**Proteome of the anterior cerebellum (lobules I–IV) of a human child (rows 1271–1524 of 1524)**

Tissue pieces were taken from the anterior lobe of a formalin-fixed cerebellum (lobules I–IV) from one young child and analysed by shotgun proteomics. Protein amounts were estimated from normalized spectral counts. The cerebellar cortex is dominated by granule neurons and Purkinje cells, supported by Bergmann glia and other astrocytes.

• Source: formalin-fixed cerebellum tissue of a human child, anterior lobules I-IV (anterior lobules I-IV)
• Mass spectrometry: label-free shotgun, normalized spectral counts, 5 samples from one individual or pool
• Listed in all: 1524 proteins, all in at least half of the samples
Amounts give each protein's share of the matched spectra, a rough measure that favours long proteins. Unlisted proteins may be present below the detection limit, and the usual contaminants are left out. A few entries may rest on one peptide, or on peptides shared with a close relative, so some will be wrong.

rank	symbol	protein	amount (ppm)	found_in
1271	VTN	Vitronectin	130	4/5
1272	PDE6D	Retinal rod rhodopsin-sensitive cGMP 3',5'-cyclic phosphodiesterase subunit delta	130	4/5
1273	CSTF2	Cleavage stimulation factor subunit 2	130	4/5
1274	ACO2	Aconitate hydratase, mitochondrial	130	3/5
1275	GNG13	Guanine nucleotide-binding protein G(I)/G(S)/G(O) subunit gamma-13	130	3/5
1276	DYNC1I1	Cytoplasmic dynein 1 intermediate chain 1	130	3/5
1277	COPS3	COP9 signalosome complex subunit 3	120	3/5
1278	AK1	Adenylate kinase isoenzyme 1	120	3/5
1279	AK3	GTP:AMP phosphotransferase AK3, mitochondrial	120	4/5
1280	CHMP6	Charged multivesicular body protein 6	120	4/5
1281	COX6B1	Cytochrome c oxidase subunit 6B1	120	4/5
1282	CLVS1	Clavesin-1	120	5/5
1283	TPD52	Tumor protein D52	120	5/5
1284	TRIM72	Tripartite motif-containing protein 72	120	4/5
1285	DAGLA	Diacylglycerol lipase-alpha	120	4/5
1286	RAB33B	Ras-related protein Rab-33B	120	4/5
1287	DNAJC6	Auxilin	120	5/5
1288	UFM1	Ubiquitin-fold modifier 1	120	4/5
1289	RPS11	40S ribosomal protein S11	120	5/5
1290	SCN2B	Sodium channel regulatory subunit beta-2	120	5/5
1291	NAGK	N-acetyl-D-glucosamine kinase	120	5/5
1292	PRPSAP2	Phosphoribosyl pyrophosphate synthase-associated protein 2	120	5/5
1293	EIF3C	Eukaryotic translation initiation factor 3 subunit C	120	5/5
1294	ACIN1	Apoptotic chromatin condensation inducer in the nucleus	120	5/5
1295	EWSR1	RNA-binding protein EWS	120	5/5
1296	S100A11	Protein S100-A11	120	5/5
1297	HSPA12A	Heat shock 70 kDa protein 12A	120	5/5
1298	PRPF19	Pre-mRNA-processing factor 19	120	4/5
1299	GNG10	Guanine nucleotide-binding protein G(I)/G(S)/G(O) subunit gamma-10	120	4/5
1300	MAPRE1	Microtubule-associated protein RP/EB family member 1	120	4/5
1301	NOMO1	Nodal modulator 1	120	4/5
1302	CPNE9	Copine-9	120	3/5
1303	RPL36AL	Ribosomal protein eL42-like	120	4/5
1304	PI4K2A	Phosphatidylinositol 4-kinase type 2-alpha	120	4/5
1305	EPS8L2	Epidermal growth factor receptor kinase substrate 8-like protein 2	120	4/5
1306	RPL21	Large ribosomal subunit protein eL21	120	4/5
1307	TXNDC5	Thioredoxin domain-containing protein 5	120	5/5
1308	HADH	Hydroxyacyl-coenzyme A dehydrogenase, mitochondrial	120	5/5
1309	TMED7-TICAM2	Protein TMED7-TICAM2	120	5/5
1310	JMJD7	Bifunctional peptidase and (3S)-lysyl hydroxylase JMJD7	120	5/5
1311	IMMT	MICOS complex subunit MIC60	120	5/5
1312	APOB	Apolipoprotein B-100	120	4/5
1313	GNG7	Guanine nucleotide-binding protein G(I)/G(S)/G(O) subunit gamma-7	120	4/5
1314	NPTX1	Neuronal pentraxin-1	120	5/5
1315	IDE	Insulin-degrading enzyme	120	5/5
1316	MT-CO2	Cytochrome c oxidase subunit 2	120	5/5
1317	DUSP3	Dual specificity protein phosphatase 3	120	5/5
1318	TRIR	Telomerase RNA component interacting RNase	120	5/5
1319	EIF2S2	Eukaryotic translation initiation factor 2 subunit 2	120	5/5
1320	CCAR1	Cell division cycle and apoptosis regulator protein 1	120	5/5
1321	ARF6	ADP-ribosylation factor 6	120	5/5
1322	EPS15	Epidermal growth factor receptor substrate 15	120	5/5
1323	SF3B1	Splicing factor 3B subunit 1	120	5/5
1324	IGKV3D-11	Immunoglobulin kappa variable 3D-11	120	5/5
1325	NUP85	Nuclear pore complex protein Nup85	120	5/5
1326	DECR1	2,4-dienoyl-CoA reductase [(3E)-enoyl-CoA-producing], mitochondrial	120	5/5
1327	TAGLN2	Transgelin-2	120	4/5
1328	ABLIM1	Actin-binding LIM protein 1	120	5/5
1329	TOLLIP	Toll-interacting protein	120	5/5
1330	RPL19	Ribosomal protein L19	120	5/5
1331	RPS9	Small ribosomal subunit protein uS4	120	5/5
1332	KIF5B	Kinesin-1 heavy chain	120	5/5
1333	SNTB1	Beta-1-syntrophin	120	5/5
1334	NUDCD3	NudC domain-containing protein 3	120	5/5
1335	S100A14	Protein S100-A14	120	5/5
1336	BZW1	eIF5-mimic protein 2	120	5/5
1337	IGHV4-34	Immunoglobulin heavy variable 4-34	120	5/5
1338	PDS5B	Sister chromatid cohesion protein PDS5 homolog B	120	5/5
1339	RPL12	Large ribosomal subunit protein uL11	120	5/5
1340	VPS26A	Vacuolar protein sorting-associated protein 26A	120	5/5
1341	RUFY3	Protein RUFY3	120	5/5
1342	HYOU1	Hypoxia up-regulated protein 1	120	5/5
1343	ATP6V1C2	V-type proton ATPase subunit C	120	5/5
1344	SH3GL3	Endophilin-A3	120	5/5
1345	BAG3	BAG family molecular chaperone regulator 3	120	5/5
1346	EIF3L	Eukaryotic translation initiation factor 3 subunit L	120	5/5
1347	NDUFA5	Complex I subunit B13	120	5/5
1348	MTPN	Myotrophin	120	5/5
1349	LYZ	Lysozyme C	120	5/5
1350	LRRC47	Leucine-rich repeat-containing protein 47	120	5/5
1351	CTTN	Src substrate cortactin	120	5/5
1352	ARPC3	Actin-related protein 2/3 complex subunit 3	120	5/5
1353	RPS27	Small ribosomal subunit protein eS27	120	5/5
1354	HNRNPF	Heterogeneous nuclear ribonucleoprotein F	120	5/5
1355	RPS6	Small ribosomal subunit protein eS6	120	5/5
1356	GFUS	GDP-L-fucose synthase	120	5/5
1357	CUTA	Protein CutA	120	5/5
1358	S100A16	Protein S100-A16	120	5/5
1359	KPNA3	Importin subunit alpha-4	120	5/5
1360	EIF5	Eukaryotic translation initiation factor 5	120	5/5
1361	GLTP	Glycolipid transfer protein	120	5/5
1362	RCC2	Protein RCC2	120	5/5
1363	RPL18	60S ribosomal protein L18	120	5/5
1364	GLRX	Glutaredoxin-1	120	5/5
1365	EIF3J	Eukaryotic translation initiation factor 3 subunit J	120	4/5
1366	HLA-B	HLA class I histocompatibility antigen, B alpha chain	120	5/5
1367	PEF1	Peflin	120	5/5
1368	GET3	ATPase GET3	120	5/5
1369	SMS	Spermine synthase	120	5/5
1370	LAMC1	Laminin subunit gamma-1	120	5/5
1371	HID1	Protein HID1	120	4/5
1372	KLK11	Kallikrein-11	120	5/5
1373	UGGT1	UDP-glucose:glycoprotein glucosyltransferase 1	120	5/5
1374	SBDS	Ribosome maturation protein SBDS	120	5/5
1375	RARS1	Arginine--tRNA ligase, cytoplasmic	120	3/5
1376	AASDHPPT	L-aminoadipate-semialdehyde dehydrogenase-phosphopantetheinyl transferase	120	3/5
1377	ARHGDIB	Rho GDP-dissociation inhibitor 2	120	3/5
1378	PPME1	Protein phosphatase methylesterase 1	120	3/5
1379	AGAP2	Arf-GAP with GTPase, ANK repeat and PH domain-containing protein 2	120	4/5
1380	SCG2	Secretogranin-2	120	4/5
1381	BPNT1	3'(2'),5'-bisphosphate nucleotidase 1	120	4/5
1382	GPS1	COP9 signalosome complex subunit 1	120	4/5
1383	HLA-A	HLA class I histocompatibility antigen, A alpha chain	120	4/5
1384	TIMM13	Mitochondrial import inner membrane translocase subunit Tim13	120	4/5
1385	COX6C	Cytochrome c oxidase subunit 6C	120	4/5
1386	SMARCA2	SWI/SNF-related matrix-associated actin-dependent regulator of chromatin subfamily A member 2	120	4/5
1387	C1orf198	Uncharacterized protein C1orf198	120	4/5
1388	CPA4	Carboxypeptidase A4	120	4/5
1389	RPL24	Large ribosomal subunit protein eL24	120	4/5
1390	ENY2	Transcription and mRNA export factor ENY2	120	4/5
1391	TBCC	Tubulin-specific chaperone C	120	4/5
1392	BCAP31	B-cell receptor-associated protein 31	120	4/5
1393	NDUFB11	NADH dehydrogenase [ubiquinone] 1 beta subcomplex subunit 11, mitochondrial	120	4/5
1394	UFC1	Ubiquitin-fold modifier-conjugating enzyme 1	120	4/5
1395	AP1M1	AP-1 complex subunit mu-1	120	4/5
1396	RPS10	Small ribosomal subunit protein eS10	120	4/5
1397	TFG	Protein TFG	120	4/5
1398	UBQLN2	Ubiquilin-2	120	4/5
1399	RNH1	Ribonuclease inhibitor	120	4/5
1400	SORD	Sorbitol dehydrogenase	120	4/5
1401	CRP	C-reactive protein	120	4/5
1402	ITGB5	Integrin beta-5	120	4/5
1403	ATP6V1G2	V-type proton ATPase subunit G	120	4/5
1404	CAPNS1	Calpain small subunit 1	120	4/5
1405	PFDN1	Prefoldin subunit 1	120	4/5
1406	FUS	RNA-binding protein FUS	120	4/5
1407	ATP5PF	ATP synthase peripheral stalk subunit F6, mitochondrial	120	4/5
1408	CACYBP	Calcyclin-binding protein	120	4/5
1409	ACP1	Low molecular weight phosphotyrosine protein phosphatase	120	4/5
1410	RPS23	Small ribosomal subunit protein uS12	120	3/5
1411	ANK1	Ankyrin-1	120	3/5
1412	AHSA1	Activator of 90 kDa heat shock protein ATPase homolog 1	120	3/5
1413	HADHB	Trifunctional enzyme subunit beta, mitochondrial	120	3/5
1414	NPLOC4	Nuclear protein localization protein 4 homolog	120	4/5
1415	JCHAIN	Immunoglobulin J chain	120	4/5
1416	CHMP1B	Charged multivesicular body protein 1b	120	4/5
1417	COL14A1	Collagen alpha-1(XIV) chain	120	4/5
1418	RPL23	Large ribosomal subunit protein uL14	120	4/5
1419	DMTN	Dematin	120	4/5
1420	UCHL3	Ubiquitin carboxyl-terminal hydrolase isozyme L3	120	4/5
1421	PSMD12	26S proteasome non-ATPase regulatory subunit 12	120	4/5
1422	PLG	Plasminogen	120	4/5
1423	IGKV4-1	Immunoglobulin kappa variable 4-1	120	4/5
1424	TCERG1	Transcription elongation regulator 1	120	4/5
1425	HM13	Signal peptide peptidase	120	4/5
1426	RACK1	Small ribosomal subunit protein RACK1	120	4/5
1427	COPS2	COP9 signalosome complex subunit 2	120	4/5
1428	GALC	Galactocerebrosidase	120	3/5
1429	ANXA3	Annexin A3	120	3/5
1430	NT5C2	Cytosolic purine 5'-nucleotidase	120	3/5
1431	GAA	Lysosomal alpha-glucosidase	120	3/5
1432	GNG4	Guanine nucleotide-binding protein G(I)/G(S)/G(O) subunit gamma-4	120	3/5
1433	PRAF2	PRA1 family protein 2	120	3/5
1434	RPS21	Small ribosomal subunit protein eS21	120	3/5
1435	GART	Trifunctional purine biosynthetic protein adenosine-3	120	3/5
1436	DCPS	m7GpppX diphosphatase	86	3/5
1437	GBE1	1,4-alpha-glucan-branching enzyme	86	3/5
1438	EGFR	Epidermal growth factor receptor	86	3/5
1439	RBM39	RNA-binding protein 39	86	3/5
1440	HSPG2	Basement membrane-specific heparan sulfate proteoglycan core protein	86	3/5
1441	PSPC1	Paraspeckle component 1	86	3/5
1442	SCCPDH	Saccharopine dehydrogenase-like oxidoreductase	84	3/5
1443	HLA-DRA	HLA class II histocompatibility antigen, DR alpha chain	84	3/5
1444	GCLC	Glutamate--cysteine ligase catalytic subunit	84	3/5
1445	CARMIL1	F-actin-uncapping protein LRRC16A	84	3/5
1446	ADK	Adenosine kinase	84	3/5
1447	DDB1	DNA damage-binding protein 1	84	3/5
1448	LRRC15	Leucine-rich repeat-containing protein 15	84	3/5
1449	FTO	Alpha-ketoglutarate-dependent dioxygenase FTO	84	3/5
1450	ITPKA	Inositol-trisphosphate 3-kinase A	84	3/5
1451	DMKN	Dermokine	84	3/5
1452	MTCL1	Microtubule cross-linking factor 1	84	3/5
1453	TWF1	Twinfilin-1	84	3/5
1454	VPS35	Vacuolar protein sorting-associated protein 35	83	3/5
1455	COL6A1	Collagen alpha-1(VI) chain	83	3/5
1456	PTPN11	Tyrosine-protein phosphatase non-receptor type 11	83	3/5
1457	AP1S1	AP-1 complex subunit sigma-1A	83	3/5
1458	VPS45	Vacuolar protein sorting-associated protein 45	83	3/5
1459	FGF1	Fibroblast growth factor 1	83	3/5
1460	BPGM	Bisphosphoglycerate mutase	83	3/5
1461	SNX6	Sorting nexin-6	83	3/5
1462	LCMT1	Leucine carboxyl methyltransferase 1	83	3/5
1463	DYNLL1	Dynein light chain 1, cytoplasmic	83	3/5
1464	STAM	Signal transducing adapter molecule 1	83	3/5
1465	LARP1	La-related protein 1	83	3/5
1466	RPL13	Large ribosomal subunit protein eL13	83	3/5
1467	UBXN1	UBX domain-containing protein 1	83	3/5
1468	CD38	ADP-ribosyl cyclase/cyclic ADP-ribose hydrolase 1	83	3/5
1469	DKC1	H/ACA ribonucleoprotein complex subunit DKC1	83	3/5
1470	USP5	Ubiquitin carboxyl-terminal hydrolase 5	83	3/5
1471	MAP1S	Microtubule-associated protein 1S	83	3/5
1472	KIAA1549L	UPF0606 protein KIAA1549L	83	3/5
1473	STRN	Striatin	83	3/5
1474	SRRT	Serrate RNA effector molecule homolog	83	3/5
1475	CSRP1	Cysteine and glycine-rich protein 1	83	3/5
1476	DDX6	Probable ATP-dependent RNA helicase DDX6	83	3/5
1477	POF1B	Protein POF1B	83	3/5
1478	SRP9	Signal recognition particle 9 kDa protein	83	3/5
1479	RPL11	Large ribosomal subunit protein uL5	83	3/5
1480	RPS13	40S ribosomal protein S13	83	3/5
1481	TNKS1BP1	182 kDa tankyrase-1-binding protein	83	3/5
1482	DAO	D-amino-acid oxidase	83	3/5
1483	CHADL	Chondroadherin-like protein	83	3/5
1484	ADAM11	Disintegrin and metalloproteinase domain-containing protein 11	81	3/5
1485	PRDX3	Thioredoxin-dependent peroxide reductase, mitochondrial	81	3/5
1486	BID	BH3-interacting domain death agonist	81	3/5
1487	RPRD1B	Regulation of nuclear pre-mRNA domain-containing protein 1B	81	3/5
1488	PYCARD	Apoptosis-associated speck-like protein containing a CARD	81	3/5
1489	CRK	Adapter molecule crk	81	3/5
1490	VPS29	Vacuolar protein sorting-associated protein 29	81	3/5
1491	RPL15	Large ribosomal subunit protein eL15	81	3/5
1492	CFD	Adipsin	81	3/5
1493	NDUFA13	NADH dehydrogenase [ubiquinone] 1 alpha subcomplex subunit 13	81	3/5
1494	A1BG	Alpha-1B-glycoprotein	81	3/5
1495	EIF2S3	Eukaryotic translation initiation factor 2 subunit 3	81	3/5
1496	ZNF512B	Zinc finger protein 512B	81	3/5
1497	PSMC1	26S proteasome regulatory subunit 4	81	3/5
1498	CLASP1	CLIP-associating protein 1	81	3/5
1499	PPP2CA	Serine/threonine-protein phosphatase 2A catalytic subunit alpha isoform	81	3/5
1500	B2M	Beta-2-microglobulin	81	3/5
1501	GBA1	Lysosomal acid glucosylceramidase	81	3/5
1502	RPL35A	Large ribosomal subunit protein eL33	81	3/5
1503	FAM171A1	Protein FAM171A1	81	3/5
1504	PRMT5	Protein arginine N-methyltransferase 5	81	3/5
1505	FDPS	Farnesyl pyrophosphate synthase	81	3/5
1506	RPS24	40S ribosomal protein S24	81	3/5
1507	FAF1	FAS-associated factor 1	81	3/5
1508	CUL3	Cullin-3	81	3/5
1509	TMED10	Transmembrane emp24 domain-containing protein 10	81	3/5
1510	LGALSL	Galectin-related protein	81	3/5
1511	PSMD7	26S proteasome non-ATPase regulatory subunit 7	81	3/5
1512	TMED9	Transmembrane emp24 domain-containing protein 9	81	3/5
1513	UBE2D3	Ubiquitin-conjugating enzyme E2 D3	81	3/5
1514	RSU1	Ras suppressor protein 1	81	3/5
1515	PPCS	Phosphopantothenate--cysteine ligase	81	3/5
1516	PYDC1	Pyrin domain-containing protein 1	81	3/5
1517	GNG12	Guanine nucleotide-binding protein G(I)/G(S)/G(O) subunit gamma-12	81	3/5
1518	SERPINB1	Leukocyte elastase inhibitor	81	3/5
1519	CAPG	Macrophage-capping protein	81	3/5
1520	ITIH2	Inter-alpha-trypsin inhibitor heavy chain H2	81	3/5
1521	STRN3	Striatin-3	81	3/5
1522	MVD	Diphosphomevalonate decarboxylase	81	3/5
1523	NCEH1	Neutral cholesterol ester hydrolase 1	81	3/5
1524	NCLN	BOS complex subunit NCLN	81	3/5